== Proteome of Thalassiosira pseudonana cultures grown with 100 nM added cobalt (1 to 258 of 517) ==

Thalassiosira pseudonana is a centric marine diatom with a sequenced genome. Here axenic cultures were grown in trace-metal-controlled f/2 seawater medium with 100 nM total cobalt added, a cobalt-replete condition, and harvested in log phase for whole-cell proteomics. The study searched for proteins that respond to zinc and cobalt scarcity, since both metals are scarce in surface ocean waters.

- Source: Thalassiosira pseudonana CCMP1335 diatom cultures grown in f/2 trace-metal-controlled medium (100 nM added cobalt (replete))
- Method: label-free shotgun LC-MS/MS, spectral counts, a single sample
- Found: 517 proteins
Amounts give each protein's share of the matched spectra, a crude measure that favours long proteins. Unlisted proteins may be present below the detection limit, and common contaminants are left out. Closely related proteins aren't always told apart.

- Lhcf8 – Fucoxanthin chlorophyll a/c protein 8  1.8%
- Lhcf5 – Fucoxanthin chlorophyll a/c protein 5  1.7%
- CHC – Clathrin heavy chain  1.6%
- H4_2 – Histone H4  1.4%
- THAPSDRAFT_23813 – Kazal-like domain-containing protein  1.1%
- THAPSDRAFT_22016 – ABC transporter  1%
- ACC – Acetyl-coa carboxylase  0.9%
- THAPSDRAFT_22483 – Uncharacterized protein  0.84%
- THAPSDRAFT_40728 – V-type proton ATPase subunit a  0.78%
- hsp70_4 – Heat shock protein/chaperone  0.76%
- THAPSDRAFT_21595 – PDZ domain-containing protein  0.76%
- THAPSDRAFT_bd938 – Solute-binding protein family 5 domain-containing protein  0.72%
- GLNN – GS catalytic domain-containing protein  0.7%
- HSP60 – Mitochondrial chaperonin  0.7%
- THAPSDRAFT_34487 – P-type sodium-transporting ATPase4  0.7%
- hsp70 – Heat shock protein 70  0.64%
- THAPS_26041 – Chitin-binding type-1 domain-containing protein  0.62%
- THAPSDRAFT_21161 – SSD domain-containing protein  0.6%
- psbB – Photosystem II CP47 reaction center protein  0.6%
- THAPSDRAFT_268316 – Ca2+-dependent membrane-binding protein annexin  0.58%
- Lhcf2 – Fucoxanthin chlorophyll a/c protein 2  0.58%
- THAPS_41256 – ATP synthase subunit beta  0.52%
- THAPSDRAFT_21069 – Mitochondrial carrier protein  0.52%
- rbcL – Ribulose bisphosphate carboxylase large chain  0.5%
- THAPS_35611 – Histone H2B  0.48%
- THAPS_269316 – Acyl-coenzyme A dehydrogenase  0.48%
- THAPS_12594 – Chitin-binding type-1 domain-containing protein  0.46%
- THAPSDRAFT_41829 – Translation elongation factor alpha  0.46%
- GAPD1 – Glyceraldehyde-3-phosphate dehydrogenase  0.46%
- THAPSDRAFT_25042 – AMP-dependent synthetase/ligase domain-containing protein  0.44%
- THAPSDRAFT_3353 – L-lactate dehydrogenase  0.44%
- THAPSDRAFT_4820 – Uncharacterized protein  0.44%
- THAPSDRAFT_24571 – Copper induced cell-surface protein  0.44%
- THAPSDRAFT_3817 – Uncharacterized protein  0.42%
- THAPSDRAFT_7881 – Uncharacterized protein  0.42%
- THAPSDRAFT_4819 – Uncharacterized protein  0.42%
- THAPSDRAFT_2386 – Nucleoside-diphosphate kinase  0.42%
- THAPSDRAFT_8524 – NAD(P) transhydrogenase, mitochondrial  0.4%
- Lhcr10 – Fucoxanthin chlorophyll a/c light-harvesting protein  0.4%
- THAPSDRAFT_10417 – Uncharacterized protein  0.4%
- psaA – Photosystem I P700 chlorophyll a apoprotein A1  0.4%
- ACT1 – Actin-like protein  0.38%
- THAPSDRAFT_39520 – H(+)-exporting diphosphatase  0.38%
- psaB – Photosystem I P700 chlorophyll a apoprotein A2  0.38%
- THAPSDRAFT_25840 – Uncharacterized protein  0.38%
- petA – Cytochrome f  0.38%
- THAPSDRAFT_bd1810 – FAD-binding PCMH-type domain-containing protein  0.36%
- ftsH – ATP-dependent zinc metalloprotease FtsH  0.36%
- ANT1 – ADP/ATP translocase  0.36%
- TUB3 – Tubulin beta chain  0.36%
- ARF3 – ADP-ribosylation factor  0.36%
- THAPSDRAFT_36107 – Uncharacterized protein  0.36%
- psbD – Photosystem II D2 protein  0.36%
- atpA – ATP synthase subunit alpha, chloroplastic  0.34%
- ACS1 – Long-chain-fatty-acid--CoA ligase  0.34%
- THAPSDRAFT_23111 – Peptidase M16 N-terminal domain-containing protein  0.34%
- THAPSDRAFT_24250 – Urea transporter  0.34%
- RL15 – Ribosomal protein L15  0.34%
- THAPSDRAFT_24864 – ATP synthase subunit b  0.34%
- Lhcx6_1 – Fucoxanthin chlorophyll a/c protein-LI818 clade  0.34%
- psbC – Photosystem II CP43 reaction center protein  0.32%
- THAPSDRAFT_26224 – Prohibitin  0.32%
- THAPSDRAFT_25507 – Glycoside hydrolase family 5 domain-containing protein  0.32%
- THAPSDRAFT_40323 – Carbamoyl phosphate synthase arginine-specific large chain  0.32%
- RS2 – Small ribosomal subunit protein uS5  0.3%
- THAPSDRAFT_269557 – NAD(P)-binding domain-containing protein  0.3%
- THAPSDRAFT_12695 – Glycosyl transferase 48 domain-containing protein  0.3%
- GAPD4 – Glyceraldehyde-3-phosphate dehydrogenase  0.3%
- THAPSDRAFT_40630 – Band 7 domain-containing protein  0.3%
- THAPSDRAFT_24862 – Uncharacterized protein  0.3%
- THAPSDRAFT_270229 – plastoquinol--plastocyanin reductase  0.3%
- THAPSDRAFT_21916 – Uncharacterized protein  0.3%
- COP1 – Coatomer subunit alpha  0.3%
- Lhcf10 – Fucoxanthin chl a/c light-harvesting protein, major type  0.3%
- HSP90_1 – HSP90 family member  0.3%
- THAPS_270304 – Phosphoglycerate kinase  0.28%
- THAPSDRAFT_9992 – H15 domain-containing protein  0.28%
- psaF – Photosystem I reaction center subunit III  0.28%
- THAPSDRAFT_268713 – Uncharacterized protein  0.28%
- THAPSDRAFT_39696 – Glutamine--fructose-6-phosphate aminotransferase [isomerizing]  0.28%
- THAPSDRAFT_25918 – Uncharacterized protein  0.28%
- Tpt2 – Triose or hexose phosphate/phosphate translocator  0.28%
- TUB1 – Tubulin alpha chain  0.28%
- THAPSDRAFT_bd1882 – Chitin-binding type-3 domain-containing protein  0.28%
- Lhcr1 – Fucoxanthin chl a/c light-harvesting protein, lhcr type  0.26%
- THAPSDRAFT_bd1154 – Sugar phosphate transporter domain-containing protein  0.26%
- RL4e – RL4e, ribosomal protein 4e 60S large ribosomal subunit  0.26%
- THAPSDRAFT_22526 – ABC transporter  0.26%
- THAPSDRAFT_28842 – Thioredoxin domain-containing protein  0.26%
- THAPSDRAFT_508 – Uncharacterized protein  0.26%
- THAPSDRAFT_23684 – WSC domain-containing protein  0.26%
- THAPSDRAFT_26146 – 14-3-3-like protein  0.26%
- Lhcf7 – Fucoxanthin chlorophyll a/c light-harvesting protein, major type  0.26%
- THAPSDRAFT_268009 – Ftr1_plasma membrane iron permease  0.26%
- THAPSDRAFT_24564 – Uncharacterized protein  0.26%
- THAPSDRAFT_33859 – NAD(P) transhydrogenase, mitochondrial  0.26%
- THAPSDRAFT_24735 – Transmembrane 9 superfamily member  0.26%
- PsbO – Oxygen-evolving enhancer protein 1  0.26%
- THAPSDRAFT_267952 – Cell division cycle protein 48  0.24%
- THAPSDRAFT_22792 – Ypt1-like rab-type small G protein  0.24%
- THAPSDRAFT_29359 – Synthase of ATP synthase  0.24%
- THAPSDRAFT_24711 – Uncharacterized protein  0.24%
- THAPSDRAFT_28239 – glyceraldehyde-3-phosphate dehydrogenase (phosphorylating)  0.24%
- NRT2 – Nitrate/nitrite transporter  0.24%
- THAPSDRAFT_262083 – ABC cassette-containing protein  0.24%
- RL3 – RL3, ribosomal protein 3, 60S large ribosomal subunit  0.24%
- PEPC1 – phosphoenolpyruvate carboxylase  0.24%
- THAPSDRAFT_24132 – NADH:ubiquinone oxidoreductase-like 20kDa subunit domain-containing protein  0.22%
- THAPSDRAFT_264004 – Cation transporting ATPase  0.22%
- PRS1 – ribose-phosphate diphosphokinase  0.22%
- Lhcr3 – Fucoxanthin chl a/c light-harvesting protein  0.22%
- THAPSDRAFT_270233 – Uncharacterized protein  0.22%
- Lhcr7 – Fucoxanthin chl a/c light-harvesting protein  0.22%
- THAPSDRAFT_9442 – rRNA 2'-O-methyltransferase fibrillarin  0.22%
- THAPSDRAFT_27557 – ABC transporter  0.22%
- psaD – Photosystem I reaction center subunit II  0.22%
- Lhcf6 – Fucoxanthin chlorophyll a/c protein 6  0.22%
- THAPSDRAFT_29244 – Peptidyl-prolyl cis-trans isomerase  0.22%
- THAPSDRAFT_10234 – Geranylgeranyl diphosphate reductase, chloroplastic  0.22%
- THAPSDRAFT_24932 – Thioredoxin domain-containing protein  0.2%
- THAPSDRAFT_268775 – Transmembrane 9 superfamily member  0.2%
- THAPSDRAFT_26957 – J domain-containing protein  0.2%
- THAPSDRAFT_24568 – DHHA2 domain-containing protein  0.2%
- THAPSDRAFT_4160 – dolichyl-diphosphooligosaccharide--protein glycotransferase  0.2%
- THAPS_23556 – DUF7495 domain-containing protein  0.2%
- Lhcr14 – Fucoxanthin chlorophyll a/c light-harvesting protein, lhcr type  0.2%
- LAT2 – Dihydrolipoamide acetyltransferase component of pyruvate dehydrogenase complex  0.2%
- THAPSDRAFT_22546 – Membrane insertase YidC/Oxa/ALB C-terminal domain-containing protein  0.2%
- PTP1 – Phosphate transport protein  0.2%
- THAPSDRAFT_10661 – Uncharacterized protein  0.2%
- THAPSDRAFT_262506 – PBP domain-containing protein  0.2%
- psbA – Photosystem II protein D1  0.2%
- THAPSDRAFT_17349 – Prohibitin  0.2%
- Lhcx2 – Fucoxanthin chlorophyll a/c protein, LI818 clade  0.2%
- RS16 – RS16, ribosomal protein 16 40S small ribosomal subunit  0.2%
- THAPSDRAFT_26366 – Oxoglutarate/malate translocator  0.18%
- THAPSDRAFT_40655 – Homoserine dehydrogenase  0.18%
- THAPSDRAFT_269148 – Translation factor tu domain 2  0.18%
- RPN1 – 26S proteasome regulatory subunit RPN1 2  0.18%
- THAPSDRAFT_3078 – ATPase dynein-related AAA domain-containing protein  0.18%
- APB1 – Beta subunit of tetrameric clathrin adaptor complex AP1  0.18%
- THAPSDRAFT_25808 – Mitochondrial carrier protein  0.18%
- THAPSDRAFT_204 – P-type sodium-transporting ATPase4  0.18%
- psaC – Photosystem I iron-sulfur center  0.18%
- THAPS_269258 – Uncharacterized protein  0.18%
- THAPSDRAFT_21710 – Uncharacterized protein  0.18%
- NTT1 – ADP,ATP carrier protein  0.18%
- RS18 – RS18, ribosomal protein 18 40S small ribosomal subunit  0.18%
- Lhcr4 – Fucoxanthin chl a/c light-harvesting protein  0.18%
- THAPSDRAFT_268160 – Band 7 domain-containing protein  0.18%
- THAPSDRAFT_35180 – Peroxisomal membrane protein  0.18%
- THAPS_23528 – Rab-type small GTPase  0.18%
- THAPSDRAFT_bd1160 – Chlorophyll a-b binding protein, chloroplastic  0.18%
- RS4 – 40S ribosomal protein S4  0.16%
- THAPSDRAFT_268958 – Uncharacterized protein  0.16%
- THAPSDRAFT_1896 – Uncharacterized protein  0.16%
- THAPSDRAFT_bd1880 – Chitin-binding type-3 domain-containing protein  0.16%
- THAPSDRAFT_5362 – Plastid lipid-associated protein/fibrillin conserved domain-containing protein  0.16%
- THAPSDRAFT_260835 – Alkaline phosphatase  0.16%
- PURA – Adenylosuccinate synthetase  0.16%
- THAPSDRAFT_6580 – Uncharacterized protein  0.16%
- THAPSDRAFT_261904 – Ubiquinol-cytochrome-c reductase-like protein  0.16%
- AHC3 – Adenosylhomocysteinase  0.16%
- GFA_2 – Glutamine--fructose-6-phosphate aminotransferase [isomerizing]  0.16%
- THAPSDRAFT_24418 – Phytase-like domain-containing protein  0.16%
- VAT1 – Vacuolar proton pump subunit B  0.16%
- THAPSDRAFT_9394 – Uncharacterized protein  0.16%
- THAPSDRAFT_23205 – Uncharacterized protein  0.16%
- acnB – Aconitate hydratase B  0.16%
- RL7 – RL7, ribosomal protein 7  0.16%
- THAPSDRAFT_3393 – Formate/nitrite transporter family member  0.16%
- THAPS_269961 – 60S ribosomal protein L7a  0.16%
- THAPSDRAFT_32022 – Band 7 domain-containing protein  0.16%
- RS3A – Small ribosomal subunit protein eS1  0.16%
- THAPSDRAFT_22565 – Major facilitator superfamily (MFS) profile domain-containing protein  0.14%
- RS5 – RS5, ribosomal protein 5  0.14%
- FCP3 – Pt17531-like protein  0.14%
- THAPSDRAFT_3323 – Uncharacterized protein  0.14%
- THAPSDRAFT_1093 – Limiting CO2-inducible protein B/C beta carbonyic anhydrase domain-containing protein  0.14%
- RS11 – RS11, ribosomal protein 11 40S small ribosomal subunit  0.14%
- RS9 – RS9, ribosomal protein 9  0.14%
- THAPSDRAFT_20786 – SCP domain-containing protein  0.14%
- MLK1 – non-specific serine/threonine protein kinase  0.14%
- SEC61-1 – Protein translocase complex subunit  0.14%
- THAPSDRAFT_8472 – Serine aminopeptidase S33 domain-containing protein  0.14%
- THAPSDRAFT_1219 – Plastid lipid-associated protein/fibrillin conserved domain-containing protein  0.14%
- THAPSDRAFT_22734 – Uncharacterized protein  0.14%
- THAPSDRAFT_24491 – Uncharacterized protein  0.14%
- THAPSDRAFT_4385 – Uncharacterized protein  0.14%
- Lhcf11 – Fucoxanthin-chlorophyll a-c binding protein, plastid  0.14%
- THAPSDRAFT_2171 – EF-hand domain-containing protein  0.14%
- THAPSDRAFT_2343 – Secreted protein  0.14%
- RL18 – RL18, ribosomal protein 18, 60S large ribosomal subunit  0.14%
- nad7 – NADH dehydrogenase subunit 7  0.14%
- THAPSDRAFT_42545 – Uncharacterized protein  0.14%
- psaL – Photosystem I reaction center subunit XI  0.14%
- THAPSDRAFT_24761 – Uncharacterized protein  0.14%
- COP4 – Coatomer subunit gamma  0.14%
- THAPSDRAFT_23960 – Uncharacterized protein  0.14%
- TKT2 – Transketolase  0.14%
- THAPSDRAFT_23191 – Uncharacterized protein  0.14%
- THAPSDRAFT_13556 – Uncharacterized protein  0.12%
- THAPSDRAFT_23036 – Ion transport domain-containing protein  0.12%
- THAPSDRAFT_29842 – Rieske domain-containing protein  0.12%
- THAPSDRAFT_261690 – ABC transporter  0.12%
- THAPSDRAFT_28825 – chitin synthase  0.12%
- THAPSDRAFT_3582 – Rab-like rab-type small G protein  0.12%
- THAPSDRAFT_264016 – P-type Ca(2+) transporter  0.12%
- THAPS_14106 – Uncharacterized protein  0.12%
- THAPSDRAFT_4914 – ferredoxin--NADP(+) reductase  0.12%
- Rpl27 – 60S subunit ribosomal protein L27  0.12%
- THAPSDRAFT_22027 – Uncharacterized protein  0.12%
- SMT1 – Methyltransferase  0.12%
- THAPSDRAFT_8219 – DUF7640 domain-containing protein  0.12%
- THAPSDRAFT_3932 – Mitochondrial carrier protein  0.12%
- THAPSDRAFT_22430 – SOUL heme-binding protein  0.12%
- THAPSDRAFT_38890 – Mitochondrial carrier protein  0.12%
- THAPSDRAFT_31113 – Uncharacterized protein  0.12%
- THAPSDRAFT_263742 – Synaptobrevin  0.12%
- THAPSDRAFT_31809 – Adenylate kinase active site lid domain-containing protein  0.12%
- THAPSDRAFT_21592 – WSC domain-containing protein  0.12%
- THAPSDRAFT_25912 – WSC domain-containing protein  0.12%
- THAPSDRAFT_24248 – Carbamoyl-phosphate synthase (glutamine-hydrolyzing)  0.12%
- THAPSDRAFT_23818 – Uncharacterized protein  0.12%
- THAPSDRAFT_24247 – Uncharacterized protein  0.12%
- THAPSDRAFT_40669 – Ubiquitin-like domain-containing protein  0.12%
- RL8 – RL8, ribosomal protein 8  0.12%
- THAPSDRAFT_bd208 – Uncharacterized protein  0.12%
- THAPSDRAFT_38724 – Ascorbate peroxidase  0.12%
- THAPSDRAFT_1049 – Oxidoreductase  0.12%
- MDH1 – Malate dehydrogenase  0.12%
- THAPSDRAFT_25892 – ferredoxin--NADP(+) reductase  0.12%
- ENO1 – phosphopyruvate hydratase  0.12%
- RL18a – 60S ribosomal protein L18a  0.12%
- THAPSDRAFT_6610 – Uncharacterized protein  0.12%
- THAPSDRAFT_43150 – VTC domain-containing protein  0.12%
- TpSec4b – Rab-type small G protein  0.12%
- THAPSDRAFT_3418 – Uncharacterized protein  0.12%
- THAPSDRAFT_36971 – dihydrolipoyllysine-residue succinyltransferase  0.12%
- THAPSDRAFT_711 – Sodium dependent bile acid symporter  0.12%
- RL10 – RL10, ribosomal protein 10 60S large ribosomal subunit  0.12%
- RL13A – RL13A, ribosomal protein 13A 60S large ribosomal subunit  0.12%
- RL24 – RL24, ribosomal protein 24 60S large ribosomal subunit  0.12%
- COP3 – Beta'-coat protein  0.12%
- THAPS_6817 – phosphatidyl-N-methylethanolamine N-methyltransferase  0.12%
- THAPSDRAFT_5026 – ATP synthase subunit gamma, mitochondrial  0.12%
- THAPSDRAFT_4946 – Uncharacterized protein  0.12%
- RL14 – RL14, ribosomal protein 14 60S large ribosomal subunit  0.12%
- AMS1 – methionine adenosyltransferase  0.12%
- VAT3 – V-type proton ATPase subunit  0.12%
- THAPSDRAFT_24760 – Uncharacterized protein  0.12%
- THAPSDRAFT_8028 – Uncharacterized protein  0.1%
- THAPSDRAFT_21092 – Uncharacterized protein  0.1%
- THAPSDRAFT_21060 – MSP domain-containing protein  0.1%
- THAPSDRAFT_24034 – Uncharacterized protein  0.1%
- THAPSDRAFT_26002 – NADH dehydrogenase  0.1%
- THAPSDRAFT_40097 – GOLD domain-containing protein  0.1%
- THAPSDRAFT_11760 – Uncharacterized protein  0.1%

Fucoxanthin chlorophyll a/c-binding light-harvesting proteins (Lhcf8, Lhcf5) lead the list, with photosystem I and II core subunits and the Rubisco large chain also near the top, as expected for a photosynthetic alga. A family 5 solute-binding protein, the domain type found in bacterial nickel and peptide uptake proteins, ranks among the most abundant proteins. Spectral counting tends to favour large proteins such as clathrin heavy chain and acetyl-CoA carboxylase.